# Cmpk1 (UMP-CMP kinase), Mus musculus (entries 1 to 246 of 493)

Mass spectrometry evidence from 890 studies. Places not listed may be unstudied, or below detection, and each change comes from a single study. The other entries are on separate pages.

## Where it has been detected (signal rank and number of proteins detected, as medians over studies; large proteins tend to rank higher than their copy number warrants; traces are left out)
  Paneth cells (Mus musculus with Salmonella enterica) — rank 57 of 4600 (1 study)
  large intestine — rank 76 of 7300 (1 study)
  Paneth cells — rank 69 of 4600 (1 study)
  sublingual gland — rank 82 of 3900 (1 study)
  colon secretory progenitor cells — rank 49 of 1100 (1 study)
  colonic mucus — rank 61 of 1500 (1 study)
  pancreatic beta cells — rank 98 of 2700 (2 studies, 80 to 120)
  distal colon — rank 150 of 6000 (1 study)
  proximal colon — rank 160 of 5900 (1 study)
  Hoxb8-derived macrophages — rank 150 of 5100 (2 studies, 120 to 190)
  colon enterocytes — rank 100 of 1500 (1 study)
  mast cells — rank 220 of 6600 (1 study)
  colon — rank 160 of 3300 (12 studies, middle half 140 to 210)
  colon absorptive progenitor cells — rank 120 of 1600 (1 study)
  alveolar macrophages — rank 180 of 4000 (1 study)
  forearm bone — rank 240 of 6400 (1 study)
  cecum — rank 200 of 4200 (1 study)
  IMG microglial cells — rank 280 of 7700 (2 studies, 240 to 320)
  macrophages — rank 230 of 5500 (2 studies, 220 to 250)
  pelvis — rank 260 of 6100 (1 study)
  pancreatic cancer organoids — rank 250 of 5100 (1 study)
  colon crypt stem cells — rank 140 of 1600 (1 study)
  intestinal epithelial cells — rank 300 of 7300 (1 study)
  small intestine — rank 270 of 5200 (3 studies, 130 to 560)
  primary hepatocytes — rank 260 of 4900 (2 studies, 160 to 360)
  colon tuft cells — rank 110 of 830 (1 study)
  intestinal organoids — rank 260 of 4600 (3 studies, 150 to 780)
  intestine — rank 320 of 6000 (4 studies, 83 to 1700)
  gonadal adipose tissue — rank 350 of 6400 (1 study)
  olfactory bulb — rank 270 of 3600 (3 studies, 160 to 570)
  cardiac endothelial cells — rank 210 of 2100 (1 study)
  cultured microglia — rank 380 of 7000 (1 study)
  frontal cortex — rank 300 of 4200 (3 studies, 150 to 490)
  hippocampal neurons — rank 400 of 7300 (2 studies, 340 to 450)
  stomach — rank 410 of 7700 (3 studies, 380 to 520)
  late 2-cell embryo — rank 350 of 5200 (2 studies, 320 to 380)
  neuroblastoma tumor — rank 450 of 8200 (2 studies, 430 to 470)
  femur — rank 310 of 3700 (2 studies, 200 to 410)
  midbrain — rank 360 of 5100 (1 study)
  embryonic cerebral cortex — rank 400 of 6200 (2 studies, 330 to 470)
  jejunum — rank 350 of 4500 (4 studies, 170 to 2600)
  sciatic nerve — rank 410 of 6400 (5 studies, 210 to 1100)
  epididymal white adipose tissue — rank 360 of 4800 (5 studies, 310 to 520)
  calvaria — rank 360 of 4600 (1 study)
  subcutaneous white adipose tissue — rank 410 of 6100 (3 studies, 380 to 460)
  spleen — rank 410 of 6100 (13 studies, middle half 370 to 560)
  paw skin — rank 440 of 6900 (2 studies, 430 to 450)
  late 1-cell embryo — rank 390 of 5200 (2 studies, 380 to 390)
  gonadal white adipocytes — rank 480 of 7600 (1 study)
  peritoneal macrophages — rank 450 of 6800 (1 study)
  pancreatic islets — rank 420 of 5700 (6 studies, 150 to 950)
  C2C12 cells — rank 430 of 6100 (2 studies, 380 to 480)
  spermatocytes — rank 470 of 7000 (1 study)
  oocytes and preimplantation embryos — rank 290 of 2600 (1 study)
  natural killer cells — rank 380 of 4600 (2 studies, 320 to 450)
  marginal zone B cells — rank 400 of 4900 (1 study)
  splenic marginal zone B cells — rank 400 of 4900 (1 study)
  colon epithelial cells — rank 400 of 4700 (5 studies, 240 to 920)
  Renca cells — rank 180 of 920 (1 study)
  abscess interface (Mus musculus with Staphylococcus aureus) — rank 280 of 2200 (1 study)
  splenic red pulp macrophages — rank 480 of 6400 (1 study)
  pericytes — rank 420 of 5000 (1 study)
  pancreas — rank 430 of 4800 (4 studies, 160 to 780)
  RAW264.7 cells — rank 390 of 3800 (6 studies, 200 to 720)
  forepaw — rank 370 of 3500 (1 study)
  preosteoclasts — rank 480 of 5600 (1 study)
  microglia — rank 480 of 5600 (10 studies, middle half 370 to 720)
  renal proximal tubule cells — rank 290 of 2000 (1 study)
  bone marrow inflammatory monocytes — rank 530 of 6700 (1 study)
  thymus — rank 590 of 7800 (3 studies, 370 to 600)
  brainstem — rank 470 of 5000 (2 studies, 330 to 600)
  kidney abscess (Mus musculus with Staphylococcus aureus) — rank 310 of 2100 (1 study)
  γδT17 cells — rank 520 of 6100 (1 study)
  prostate — rank 380 of 3100 (2 studies, 340 to 420)
  prefrontal cortex — rank 510 of 5600 (4 studies, 240 to 1000)
  spleen T cells — rank 400 of 3300 (1 study)
  visceral adipose tissue — rank 550 of 6300 (2 studies, 510 to 590)
  colon epithelium (Mus musculus with Citrobacter rodentium) — rank 550 of 6300 (1 study)
  spermatogonia — rank 530 of 5900 (2 studies, 420 to 650)
  adipose tissue — rank 560 of 6500 (1 study)
  MII oocytes — rank 510 of 5200 (3 studies, 440 to 710)
  tear fluid — rank 260 of 1300 (2 studies, 220 to 290)
  C2C12 myotubes — rank 430 of 3700 (4 studies, 380 to 1100)
  B cells — rank 560 of 6000 (3 studies, 440 to 3000)
  bone marrow-derived macrophages — rank 440 of 3600 (13 studies, middle half 360 to 570)
  intestinal crypts — rank 450 of 3800 (2 studies, 280 to 630)
  mini-oocytes — rank 580 of 6000 (1 study)
  cultured hippocampal neurons — rank 500 of 4400 (1 study)
  primary neurons — rank 540 of 5000 (2 studies, 510 to 560)
  corpus callosum — rank 540 of 5100 (2 studies, 530 to 560)
  inhibitory forebrain neurons — rank 480 of 3800 (1 study)
  intestinal dendritic cells — rank 190 of 580 (1 study)
  bEnd.3 cells — rank 570 of 5300 (2 studies, 480 to 670)
  spinal cord stem cell cultures — rank 550 of 4900 (1 study)
  immortalized bone marrow-derived macrophages — rank 520 of 4400 (5 studies, 390 to 830)
  cortical neurons — rank 560 of 4900 (9 studies, middle half 440 to 590)
  iKras PDAC cells — rank 570 of 5100 (1 study)
  astrocytes — rank 660 of 6800 (2 studies, 470 to 850)
  spleen B cells — rank 610 of 5900 (2 studies, 430 to 800)
  cortical neurons (Mus musculus with West Nile virus) — rank 560 of 4800 (1 study)
  submandibular gland — rank 500 of 3900 (1 study)
  hypothalamus — rank 500 of 3900 (9 studies, middle half 330 to 600)
  activated splenocytes — rank 580 of 5000 (1 study)
  peritoneal exudate cells — rank 560 of 4700 (1 study)
  activated B cells — rank 720 of 7800 (2 studies, 520 to 930)
  AML12 cells — rank 520 of 4100 (3 studies, 480 to 600)
  bone marrow-derived macrophages (Mus musculus with Mycobacterium avium) — rank 380 of 2100 (1 study)
  cerebral cortex — rank 550 of 4400 (16 studies, middle half 410 to 640)
  cerebellum — rank 490 of 3500 (12 studies, middle half 390 to 640)
  cortico-hippocampal neurons — rank 520 of 3800 (1 study)
  AML cells — rank 630 of 5600 (1 study)
  BMA3.1A7 cells — rank 630 of 5500 (1 study)
  kidney — rank 590 of 4800 (28 studies, middle half 540 to 650)
  spinal cord — rank 480 of 3300 (6 studies, 340 to 780)
  pre-B cells — rank 470 of 3000 (2 studies, 180 to 760)
  small intestine epithelium — rank 560 of 4200 (2 studies, 530 to 580)
  ileum — rank 340 of 1600 (3 studies, 240 to 420)
  kidney cortex — rank 360 of 1700 (2 studies, 250 to 460)
  CD4+ T cells — rank 670 of 6100 (9 studies, middle half 620 to 840)
  podocytes — rank 640 of 5500 (2 studies, 240 to 1000)
  striatum — rank 600 of 4700 (11 studies, middle half 550 to 770)
  kidney glomerulus — rank 820 of 8800 (1 study)
  CD8+ T cells — rank 710 of 6500 (15 studies, middle half 540 to 960)
  neural retina — rank 700 of 6200 (2 studies, 600 to 790)
  cortex — rank 510 of 3400 (4 studies, 230 to 890)
  liver — rank 590 of 4500 (96 studies, middle half 450 to 770)
  hepatocytes — rank 560 of 3900 (5 studies, 150 to 1400)
  saliva — rank 470 of 2700 (1 study)
  bone marrow monocytes — rank 570 of 4100 (1 study)
  hematopoietic progenitor cells — rank 730 of 6600 (1 study)
  MutuDC cells — rank 720 of 6400 (1 study)
  full-grown oocytes — rank 510 of 3200 (2 studies, 340 to 670)
  bone marrow pro/pre-B cells — rank 580 of 4200 (1 study)
  small cell lung cancer cells — rank 680 of 5700 (1 study)
  dorsal root ganglion — rank 800 of 7900 (3 studies, 750 to 1500)
  spinal cord macrophages — rank 830 of 8400 (1 study)
  hippocampus — rank 580 of 4100 (46 studies, middle half 450 to 710)
  BV-2 cells — rank 710 of 6000 (5 studies, 530 to 950)
  bone marrow neutrophils — rank 580 of 4000 (3 studies, 270 to 580)
  hematopoietic stem cells — rank 360 of 1500 (3 studies, 200 to 570)
  brain — rank 610 of 4400 (47 studies, middle half 370 to 810)
  brown adipose tissue — rank 580 of 3800 (12 studies, middle half 500 to 610)
  ovary — rank 780 of 6900 (2 studies, 610 to 950)
  kidney tubules — rank 730 of 6100 (2 studies, 710 to 760)
  subcutaneous adipose tissue — rank 740 of 6200 (2 studies, 530 to 950)
  mammary tumor cells — rank 500 of 2800 (2 studies, 340 to 650)
  NIH-3T3 cells — rank 620 of 4300 (9 studies, middle half 430 to 740)
  lung neutrophils — rank 600 of 4000 (2 studies, 510 to 700)
  lung — rank 680 of 5000 (21 studies, middle half 450 to 810)
  calvarial osteoblasts — rank 670 of 4800 (1 study)
  tenocytes — rank 760 of 6200 (1 study)
  blood progenitor cells — rank 880 of 8300 (1 study)
  bone marrow-derived dendritic cells (Mus musculus with Murine coronavirus) — rank 490 of 2600 (1 study)
  monocytic MDSCs — rank 430 of 1900 (1 study)
  Hoxb8-derived neutrophils — rank 620 of 3900 (1 study)
  Hepa 1-6 cells — rank 780 of 6100 (2 studies, 560 to 1000)
  brain interstitial fluid — rank 220 of 510 (1 study)
  RAW264.7 cells (Mus musculus with Streptococcus suis) — rank 530 of 2800 (1 study)
  preCFU-E bone marrow progenitors — rank 670 of 4400 (1 study)
  bone marrow-derived dendritic cells — rank 540 of 2900 (2 studies, 540 to 550)
  nucleus accumbens — rank 420 of 1700 (4 studies, 340 to 680)
  cortical cultures (Mus musculus with Human alphaherpesvirus 1) — rank 650 of 4100 (1 study)
  splenic CD4+ T cells — rank 420 of 1700 (1 study)
  preMegE bone marrow progenitors — rank 670 of 4200 (1 study)
  kidney (Mus musculus with Mouse kidney parvovirus) — rank 470 of 2100 (1 study)
  osteoclasts — rank 610 of 3400 (1 study)
  gastric epithelial cells — rank 690 of 4400 (1 study)
  cortical cultures — rank 540 of 2700 (2 studies, 500 to 580)
  embryo head — rank 910 of 7400 (1 study)
  bone marrow — rank 540 of 2600 (5 studies, 350 to 850)
  ventral tegmental area — rank 610 of 3200 (1 study)
  mixed forebrain culture — rank 620 of 3300 (1 study)
  immortalized macrophages — rank 640 of 3400 (2 studies, 640 to 650)
  naive CD4+ T cells — rank 530 of 2300 (2 studies, 430 to 630)
  skin fibroblasts — rank 810 of 5400 (1 study)
  Ba/F3 cells — rank 780 of 4900 (3 studies, 650 to 870)
  skin — rank 570 of 2600 (4 studies, 520 to 660)
  naive CD8+ T cells — rank 770 of 4700 (2 studies, 690 to 840)
  glomeruli — rank 1100 of 9700 (1 study)
  sperm — rank 740 of 4200 (3 studies, 520 to 1300)
  pancreatic cancer cells — rank 970 of 7100 (1 study)
  hepatoma cells — rank 1100 of 8600 (1 study)
  ileum (Mus musculus with Schistosoma mansoni) — rank 380 of 1100 (1 study)
  muscle stem cells — rank 890 of 5900 (2 studies, 750 to 1000)
  cortical GFP-negative cells — rank 730 of 3900 (2 studies, 640 to 820)
  Purkinje cells — rank 600 of 2600 (1 study)
  hippocampal graft (Homo sapiens with Mus musculus) — rank 1000 of 7600 (1 study)
  reticulocytes — rank 530 of 2000 (1 study)
  soleus muscle — rank 700 of 3500 (8 studies, middle half 470 to 900)
  back skin — rank 710 of 3600 (1 study)
  reprogrammed hepatocytes — rank 740 of 3800 (1 study)
  blastocyst — rank 770 of 4200 (5 studies, 180 to 1400)
  pluripotent stem cells — rank 1000 of 7000 (1 study)
  N9 microglia — rank 960 of 6300 (1 study)
  pancreatic epithelial cells — rank 890 of 5400 (1 study)
  lung adenocarcinoma cells — rank 900 of 5500 (1 study)
  morula — rank 600 of 2400 (4 studies, 430 to 620)
  skeletal muscle — rank 700 of 3200 (15 studies, middle half 640 to 1200)
  lung tumor — rank 870 of 5000 (2 studies, 410 to 1300)
  lung tumor-derived cells — rank 530 of 1800 (1 study)
  dentate gyrus — rank 770 of 3800 (2 studies, 580 to 950)
  synovial fluid — rank 550 of 2000 (1 study)
  thoracic aorta — rank 1100 of 7900 (1 study)
  dentate gyrus granule cell layer — rank 760 of 3700 (1 study)
  rectus femoris muscle — rank 650 of 2700 (1 study)
  bronchoalveolar lavage fluid — rank 540 of 1900 (2 studies, 400 to 680)
  thalamus — rank 900 of 5200 (2 studies, 690 to 1100)
  lacrimal gland — rank 480 of 1500 (1 study)
  retina — rank 700 of 3000 (16 studies, middle half 620 to 770)
  cytotoxic T cells — rank 1000 of 6600 (5 studies, 570 to 1100)
  cochlea — rank 460 of 1300 (1 study)
  blood basophils — rank 780 of 3700 (1 study)
  dorsal root ganglion macrophages — rank 550 of 1900 (1 study)
  RIL-175 cells — rank 560 of 1900 (1 study)
  feces (microbial community with Mus musculus) — rank 360 of 750 (1 study)
  glomerulus — rank 840 of 4200 (5 studies, 210 to 1000)
  cardiac outflow tract — rank 1000 of 6200 (1 study)
  4-cell embryo — rank 540 of 1700 (4 studies, 380 to 580)
  NCU10K cells — rank 780 of 3600 (1 study)
  hippocampal slice culture — rank 550 of 1800 (1 study)
  T cells — rank 940 of 5100 (4 studies, 410 to 1400)
  cornea — rank 390 of 880 (1 study)
  peritoneal mast cells — rank 920 of 4700 (1 study)
  J774A.1 cells — rank 1000 of 5900 (1 study)
  MIN6 cells — rank 1000 of 5600 (2 studies, 850 to 1200)
  hippocampal CA pyramidal cell layer — rank 820 of 3800 (1 study)
  8-cell embryo — rank 590 of 1900 (4 studies, 430 to 640)
  left ventricle — rank 930 of 4700 (6 studies, 660 to 1100)
  LSK hematopoietic stem and progenitor cells — rank 540 of 1500 (1 study)
  blood myeloid cells — rank 1100 of 6000 (1 study)
  aorta — rank 720 of 2800 (6 studies, 610 to 980)
  2-cell embryo — rank 590 of 1800 (2 studies, 570 to 620)
  aortic root — rank 680 of 2400 (1 study)
  Th2 cells — rank 1200 of 7200 (2 studies, 870 to 1500)
  granulosa cells — rank 790 of 3200 (1 study)
  motor cortex — rank 640 of 2100 (1 study)
  muscle-tendon junction — rank 830 of 3400 (1 study)
  cornea (Mus musculus with Homo sapiens) — rank 410 of 830 (1 study)
  Hoxb8 progenitor cells — rank 980 of 4800 (1 study)
  trachea — rank 510 of 1300 (1 study)
  muscle — rank 850 of 3500 (2 studies, 800 to 900)
  LM3 cells — rank 1100 of 5800 (1 study)
  testis — rank 1000 of 5200 (9 studies, middle half 920 to 1200)
  seminal vesicle — rank 340 of 560 (1 study)
  cardiomyocytes — rank 910 of 3900 (2 studies, 790 to 1000)
  lens fiber cells — rank 700 of 2300 (1 study)